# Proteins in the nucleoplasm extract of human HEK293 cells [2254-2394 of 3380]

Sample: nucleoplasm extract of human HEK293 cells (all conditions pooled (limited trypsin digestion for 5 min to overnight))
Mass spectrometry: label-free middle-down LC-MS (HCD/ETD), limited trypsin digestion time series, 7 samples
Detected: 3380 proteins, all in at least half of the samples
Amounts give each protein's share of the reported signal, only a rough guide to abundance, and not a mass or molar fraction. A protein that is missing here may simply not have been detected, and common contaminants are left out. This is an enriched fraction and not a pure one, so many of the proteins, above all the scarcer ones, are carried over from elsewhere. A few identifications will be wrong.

2254. Serine/threonine-protein kinase PAK 2 (PAK2) [Q13177] [21 ppm, annotated in: cytoplasm and nucleus]
2255. RNA binding motif protein, X-linked-like-1 (RBMXL1) [Q96E39] [21 ppm, annotated in: nucleus]
2256. Anaphase-promoting complex subunit 2 (ANAPC2) [Q9UJX6] [21 ppm, seen in 6 of 7]
2257. Neural cell adhesion molecule 1 (NCAM1) [P13591] [21 ppm, annotated in: cell membrane and secreted]
2258. Sorting nexin-5 (SNX5) [Q9Y5X3] [21 ppm, annotated in: endosome and early endosome]
2259. Cell division cycle protein 27 homolog (CDC27) [P30260] [21 ppm, annotated in: nucleus and cytoplasm]
2260. RNA-binding protein Musashi homolog 2 (MSI2) [Q96DH6] [21 ppm, annotated in: cytoplasm]
2261. Probable RNA-binding protein 19 (RBM19) [Q9Y4C8] [21 ppm, annotated in: nucleus and nucleolus]
2262. HCLS1-associated protein X-1 (HAX1) [O00165] [21 ppm, annotated in: mitochondrion and endoplasmic reticulum]
2263. Oxysterol-binding protein-related protein 8 (OSBPL8) [Q9BZF1] [21 ppm, annotated in: endoplasmic reticulum and nucleus]
2264. THUMP domain-containing protein 1 (THUMPD1) [Q9NXG2] [21 ppm]
2265. EKC/KEOPS complex subunit TP53RK (TP53RK) [Q96S44] [20 ppm, annotated in: cytoplasm and nucleus]
2266. Lipid droplet-regulating VLDL assembly factor AUP1 (AUP1) [Q9Y679] [20 ppm, annotated in: endoplasmic reticulum and lipid droplet]
2267. 5'-AMP-activated protein kinase catalytic subunit alpha-1 (PRKAA1) [Q13131] [20 ppm, seen in 6 of 7, annotated in: cytoplasm and nucleus]
2268. RCC1-like G exchanging factor-like protein (RCC1L) [Q96I51] [20 ppm, seen in 6 of 7, annotated in: mitochondrion]
2269. Secretory carrier-associated membrane protein 2 (SCAMP2) [O15127] [20 ppm, annotated in: Golgi and recycling endosome membrane]
2270. UBX domain-containing protein 7 (UBXN7) [O94888] [20 ppm, annotated in: nucleus]
2271. PALM2-AKAP2 fusion protein (PALM2AKAP2) [Q9Y2D5] [20 ppm, annotated in: apical cell membrane]
2272. Bromodomain-containing protein 7 (BRD7) [Q9NPI1] [20 ppm, annotated in: nucleus and chromosome]
2273. TBC1 domain family member 10B (TBC1D10B) [Q4KMP7] [20 ppm, annotated in: cytoplasm and cell membrane]
2274. Actin-related protein 2/3 complex subunit 1B (ARPC1B) [O15143] [20 ppm, annotated in: cytoplasm and cytoskeleton]
2275. COP9 signalosome complex subunit 2 (COPS2) [P61201] [20 ppm, annotated in: cytoplasm and nucleus]
2276. Sp110 nuclear body protein (SP110) [Q9HB58] [20 ppm, seen in 6 of 7, annotated in: nucleus]
2277. 5'-deoxynucleotidase HDDC2 (HDDC2) [Q7Z4H3] [20 ppm]
2278. Ribosome biogenesis protein WDR12 (WDR12) [Q9GZL7] [20 ppm, annotated in: nucleus and nucleolus]
2279. Probable glutathione peroxidase 8 (GPX8) [Q8TED1] [20 ppm, annotated in: membrane]
2280. Cytochrome c oxidase assembly factor 1 homolog (COA1) [Q9GZY4] [20 ppm, annotated in: mitochondrion]
2281. Protein phosphatase 1 regulatory subunit 7 (PPP1R7) [Q15435] [20 ppm, annotated in: nucleus]
2282. ATP-dependent RNA helicase DDX55 (DDX55) [Q8NHQ9] [20 ppm, seen in 6 of 7, annotated in: nucleus and nucleoplasm]
2283. CYFIP-related Rac1 interactor B (CYRIB) [Q9NUQ9] [20 ppm, annotated in: membrane and mitochondrion]
2284. Protein PBDC1 (PBDC1) [A6NDF3] [20 ppm, seen in 4 of 7]
2285. Histone-lysine N-methyltransferase EZH2 (EZH2) [Q15910] [20 ppm, annotated in: nucleus]
2286. Thymosin beta-15B (TMSB15B/TMSB15A) [P0CG35] [20 ppm, seen in 6 of 7, annotated in: cytoplasm and cytoskeleton]
2287. Protein MIS12 homolog (MIS12) [Q9H081] [20 ppm, annotated in: chromosome and centromere]
2288. Carnitine O-acetyltransferase (CRAT) [P43155] [20 ppm, annotated in: endoplasmic reticulum and peroxisome]
2289. Polycomb complex protein BMI-1 (BMI1) [P35226] [20 ppm, seen in 6 of 7, annotated in: nucleus and cytoplasm]
2290. Protein CMSS1 (CMSS1) [Q9BQ75] [20 ppm, seen in 6 of 7]
2291. N-terminal Xaa-Pro-Lys N-methyltransferase 1 (NTMT1) [Q9BV86] [20 ppm, annotated in: nucleus]
2292. Vacuolar protein sorting-associated protein 72 homolog (VPS72) [Q15906] [20 ppm, annotated in: nucleus]
2293. NudC domain-containing protein 2 (NUDCD2) [Q8WVJ2] [20 ppm, annotated in: chromosome and centromere]
2294. DNA-directed RNA polymerases I, II, and III subunit RPABC4 (POLR2K) [P53803] [20 ppm, annotated in: nucleus and nucleolus]
2295. Glutathione S-transferase 3, mitochondrial (MGST3) [O14880] [19 ppm, seen in 4 of 7, annotated in: mitochondrion]
2296. Partner of Y14 and mago (PYM1) [Q9BRP8] [19 ppm, annotated in: cytoplasm and nucleus]
2297. Histone-lysine N-methyltransferase EHMT1 (EHMT1) [Q9H9B1] [19 ppm, annotated in: nucleus and chromosome]
2298. REST corepressor 1 (RCOR1) [Q9UKL0] [19 ppm, seen in 6 of 7, annotated in: nucleus]
2299. ADP-ribosylation factor-like protein 8B (ARL8B) [Q9NVJ2] [19 ppm, seen in 6 of 7, annotated in: late endosome membrane and lysosome]
2300. Dual specificity mitogen-activated protein kinase kinase 1 (MAP2K1) [Q02750] [19 ppm, annotated in: cytoplasm and cytoskeleton]
2301. Cation-independent mannose-6-phosphate receptor (IGF2R) [P11717] [19 ppm, seen in 6 of 7, annotated in: Golgi and endosome membrane]
2302. Secretory carrier-associated membrane protein 1 (SCAMP1) [O15126] [19 ppm, annotated in: Golgi and recycling endosome membrane]
2303. Protein max (MAX) [P61244] [19 ppm, annotated in: nucleus and cell projection]
2304. Integrator complex subunit 14 (INTS14) [Q96SY0] [19 ppm, seen in 6 of 7, annotated in: nucleus]
2305. RNA polymerase-associated protein RTF1 homolog (RTF1) [Q92541] [19 ppm, annotated in: nucleus and nucleoplasm]
2306. Serine/threonine-protein kinase MRCK alpha (CDC42BPA) [Q5VT25] [19 ppm, annotated in: cytoplasm and cell projection]
2307. Vesicle-associated membrane protein 2 (VAMP2) [P63027] [19 ppm, annotated in: cytoplasmic vesicle and secretory vesicle]
2308. Active regulator of SIRT1 (RPS19BP1) [Q86WX3] [19 ppm, annotated in: nucleus and nucleolus]
2309. Transcriptional adapter 3 (TADA3) [O75528] [19 ppm, annotated in: nucleus]
2310. Protein pelota homolog (PELO) [Q9BRX2] [19 ppm, annotated in: cytoplasm]
2311. Palmitoyl-protein thioesterase ABHD10, mitochondrial (ABHD10) [Q9NUJ1] [19 ppm, annotated in: mitochondrion]
2312. Selenocysteine-specific elongation factor (EEFSEC) [P57772] [19 ppm, annotated in: cytoplasm and nucleus]
2313. EF-hand domain-containing protein D2 (EFHD2) [Q96C19] [19 ppm, annotated in: membrane raft]
2314. Transcription initiation factor TFIID subunit 10 (TAF10) [Q12962] [19 ppm, annotated in: nucleus]
2315. Sororin (CDCA5) [Q96FF9] [19 ppm, seen in 6 of 7, annotated in: nucleus and chromosome]
2316. E3 ubiquitin/ISG15 ligase TRIM25 (TRIM25) [Q14258] [19 ppm, annotated in: cytoplasm and stress granule]
2317. Cyclin-dependent kinase inhibitor 2A (CDKN2A) [P42771] [19 ppm, annotated in: cytoplasm and nucleus]
2318. Nucleoporin NUP188 (NUP188) [Q5SRE5] [19 ppm, annotated in: nucleus and nuclear pore complex]
2319. DnaJ homolog subfamily C member 10 (DNAJC10) [Q8IXB1] [19 ppm, annotated in: endoplasmic reticulum]
2320. Dolichyl-diphosphooligosaccharide--protein glycosyltransferase subunit STT3B (STT3B) [Q8TCJ2] [19 ppm, seen in 6 of 7, annotated in: endoplasmic reticulum]
2321. Nucleoporin Nup37 (NUP37) [Q8NFH4] [19 ppm, seen in 5 of 7, annotated in: chromosome and centromere]
2322. PAX3- and PAX7-binding protein 1 (PAXBP1) [Q9Y5B6] [19 ppm, annotated in: nucleus]
2323. Adenosine kinase (ADK) [P55263] [19 ppm, annotated in: nucleus and cytoplasm]
2324. RNA-binding protein 6 (RBM6) [P78332] [19 ppm, annotated in: nucleus]
2325. SURP and G-patch domain-containing protein 1 (SUGP1) [Q8IWZ8] [19 ppm, annotated in: nucleus]
2326. Charged multivesicular body protein 1b (CHMP1B) [Q7LBR1] [19 ppm, annotated in: cytoplasm and cytosol]
2327. Hypermethylated in cancer 2 protein (HIC2) [Q96JB3] [19 ppm, seen in 6 of 7, annotated in: nucleus]
2328. Ran-binding protein 9 (RANBP9) [Q96S59] [19 ppm, annotated in: cytoplasm and nucleus]
2329. RPA-related protein RADX (RADX) [Q6NSI4] [19 ppm, annotated in: chromosome]
2330. Large ribosomal subunit protein bL19m (MRPL19) [P49406] [19 ppm, seen in 6 of 7, annotated in: mitochondrion]
2331. Ubiquinol-cytochrome c reductase complex assembly factor 2 (UQCC2) [Q9BRT2] [19 ppm, annotated in: mitochondrion]
2332. Septin-8 (SEPTIN8) [Q92599] [19 ppm, annotated in: cytoplasm and cytoskeleton]
2333. Cysteine and histidine-rich domain-containing protein 1 (CHORDC1) [Q9UHD1] [19 ppm, seen in 6 of 7]
2334. ATP-dependent 6-phosphofructokinase, platelet type (PFKP) [Q01813] [19 ppm, annotated in: cytoplasm]
2335. Forkhead box protein K1 (FOXK1) [P85037] [18 ppm, annotated in: nucleus and cytoplasm]
2336. COP9 signalosome complex subunit 6 (COPS6) [Q7L5N1] [18 ppm, seen in 6 of 7, annotated in: nucleus and cytoplasm]
2337. RNA 3'-terminal phosphate cyclase (RTCA) [O00442] [18 ppm, annotated in: nucleus and nucleoplasm]
2338. Galactokinase (GALK1) [P51570] [18 ppm]
2339. 5'-3' exonuclease PLD3 (PLD3) [Q8IV08] [18 ppm, annotated in: endoplasmic reticulum and lysosome]
2340. Unconventional myosin-XVIIIa (MYO18A) [Q92614] [18 ppm, annotated in: Golgi and cytoplasm]
2341. Transmembrane protein 263 (TMEM263) [Q8WUH6] [18 ppm, annotated in: membrane]
2342. Periodic tryptophan protein 1 homolog (PWP1) [Q13610] [18 ppm, seen in 6 of 7, annotated in: nucleus and nucleolus]
2343. Mitochondrial Rho GTPase 1 (RHOT1) [Q8IXI2] [18 ppm, annotated in: mitochondrion]
2344. Exocyst complex component 4 (EXOC4) [Q96A65] [18 ppm, seen in 5 of 7, annotated in: midbody and midbody ring]
2345. Very long-chain specific acyl-CoA dehydrogenase, mitochondrial (ACADVL) [P49748] [18 ppm, seen in 5 of 7, annotated in: mitochondrion]
2346. Arf-GAP domain and FG repeat-containing protein 1 (AGFG1) [P52594] [18 ppm, annotated in: nucleus and cytoplasmic vesicle]
2347. Receptor expression-enhancing protein 5 (REEP5) [Q00765] [18 ppm, annotated in: endoplasmic reticulum and sarcoplasmic reticulum membrane]
2348. Vacuolar protein sorting-associated protein 45 (VPS45) [Q9NRW7] [18 ppm, seen in 6 of 7, annotated in: Golgi and endosome membrane]
2349. Negative elongation factor A (NELFA) [Q9H3P2] [18 ppm, annotated in: nucleus]
2350. Splicing factor Cactin (CACTIN) [Q8WUQ7] [18 ppm, seen in 5 of 7, annotated in: nucleus and cytoplasm]
2351. Ubiquitin carboxyl-terminal hydrolase 14 (USP14) [P54578] [18 ppm, annotated in: cytoplasm and cell membrane]
2352. FUN14 domain-containing protein 2 (FUNDC2) [Q9BWH2] [18 ppm, annotated in: mitochondrion and nucleus]
2353. Farnesyl pyrophosphate synthase (FDPS) [P14324] [18 ppm, seen in 6 of 7, annotated in: cytoplasm]
2354. Transcription initiation factor TFIID subunit 12 (TAF12) [Q16514] [18 ppm, seen in 6 of 7, annotated in: nucleus]
2355. Microtubule-associated protein RP/EB family member 2 (MAPRE2) [Q15555] [18 ppm, annotated in: cytoplasm and cytoskeleton]
2356. Structural maintenance of chromosomes protein 1B (SMC1B) [Q8NDV3] [18 ppm, annotated in: nucleus and chromosome]
2357. Anamorsin (CIAPIN1) [Q6FI81] [18 ppm, annotated in: cytoplasm and nucleus]
2358. Pentatricopeptide repeat-containing protein 1, mitochondrial (PTCD1) [O75127] [18 ppm, seen in 5 of 7, annotated in: mitochondrion]
2359. CCR4-NOT transcription complex subunit 1 (CNOT1) [A5YKK6] [18 ppm, annotated in: cytoplasm and p-body]
2360. Zinc finger protein 706 (ZNF706) [Q9Y5V0] [18 ppm, annotated in: cytoplasm and nucleus]
2361. Dolichyl-phosphate beta-glucosyltransferase (ALG5) [Q9Y673] [18 ppm, seen in 6 of 7, annotated in: endoplasmic reticulum]
2362. Polyhomeotic-like protein 1 (PHC1) [P78364] [18 ppm, annotated in: nucleus]
2363. Retinol dehydrogenase 14 (RDH14) [Q9HBH5] [18 ppm]
2364. AT-rich interactive domain-containing protein 3A (ARID3A) [Q99856] [18 ppm, annotated in: nucleus and cytoplasm]
2365. Mediator of RNA polymerase II transcription subunit 16 (MED16) [Q9Y2X0] [18 ppm, annotated in: nucleus]
2366. Cystathionine gamma-lyase (CTH) [P32929] [18 ppm, annotated in: cytoplasm]
2367. Tryptophan--tRNA ligase, mitochondrial (WARS2) [Q9UGM6] [18 ppm, annotated in: mitochondrion]
2368. Golgi-associated plant pathogenesis-related protein 1 (GLIPR2) [Q9H4G4] [18 ppm, annotated in: Golgi]
2369. Putative hydrolase DDAH2 (DDAH2) [O95865] [18 ppm, annotated in: cytoplasm and mitochondrion]
2370. MAP7 domain-containing protein 2 (MAP7D2) [Q96T17] [18 ppm, annotated in: cytoplasm and cytoskeleton]
2371. ADP-ribosylation factor-like protein 6-interacting protein 6 (ARL6IP6) [Q8N6S5] [18 ppm, annotated in: nucleus]
2372. ATP-dependent DNA helicase DDX31 (DDX31) [Q9H8H2] [18 ppm, seen in 6 of 7, annotated in: nucleus and nucleolus]
2373. Hepatocyte growth factor-regulated tyrosine kinase substrate (HGS) [O14964] [18 ppm, annotated in: cytoplasm and early endosome membrane]
2374. Bromodomain-containing protein 8 (BRD8) [Q9H0E9] [18 ppm, annotated in: nucleus]
2375. Protein phosphatase methylesterase 1 (PPME1) [Q9Y570] [18 ppm, seen in 6 of 7]
2376. Ribosomal biogenesis protein LAS1L (LAS1L) [Q9Y4W2] [18 ppm, seen in 5 of 7, annotated in: nucleus and nucleolus]
2377. Pre-mRNA cleavage complex 2 protein Pcf11 (PCF11) [O94913] [18 ppm, annotated in: nucleus]
2378. Lysosome membrane protein 2 (SCARB2) [Q14108] [18 ppm, seen in 4 of 7, annotated in: lysosome]
2379. Guanine nucleotide-binding protein subunit alpha-11 (GNA11) [P29992] [18 ppm, seen in 6 of 7, annotated in: cell membrane and cytoplasm]
2380. Cyclin-dependent kinase 9 (CDK9) [P50750] [18 ppm, annotated in: nucleus and cytoplasm]
2381. Probable serine carboxypeptidase CPVL (CPVL) [Q9H3G5] [18 ppm, seen in 6 of 7]
2382. GEL complex subunit OPTI (RAB5IF) [Q9BUV8] [18 ppm, annotated in: endoplasmic reticulum and mitochondrion]
2383. Serine/threonine-protein kinase VRK3 (VRK3) [Q8IV63] [17 ppm, annotated in: nucleus and cytoplasm]
2384. Ras-related protein Rab-5B (RAB5B) [P61020] [17 ppm, seen in 6 of 7, annotated in: cell membrane and early endosome membrane]
2385. Clathrin interactor 1 (CLINT1) [Q14677] [17 ppm, annotated in: cytoplasm and perinuclear region]
2386. Erlin-1 (ERLIN1) [O75477] [17 ppm, annotated in: endoplasmic reticulum]
2387. Protein EFR3 homolog A (EFR3A) [Q14156] [17 ppm, seen in 5 of 7, annotated in: cell membrane and cytoplasm]
2388. Uncharacterized protein KIAA1671 (KIAA1671) [Q9BY89] [17 ppm, seen in 6 of 7]
2389. Armadillo repeat-containing protein 1 (ARMC1) [Q9NVT9] [17 ppm, annotated in: cytoplasm and mitochondrion]
2390. Apoptosis-stimulating of p53 protein 2 (TP53BP2) [Q13625] [17 ppm, seen in 5 of 7, annotated in: cytoplasm and perinuclear region]
2391. ADP-ribosylation factor GTPase-activating protein 3 (ARFGAP3) [Q9NP61] [17 ppm, annotated in: cytoplasm and Golgi]
2392. Citramalyl-CoA lyase, mitochondrial (CLYBL) [Q8N0X4] [17 ppm, annotated in: mitochondrion]
2393. EH domain-containing protein 1 (EHD1) [A0A024R571] [17 ppm, seen in 6 of 7]
2394. DNA polymerase epsilon subunit 4 (POLE4) [Q9NR33] [17 ppm, annotated in: nucleus]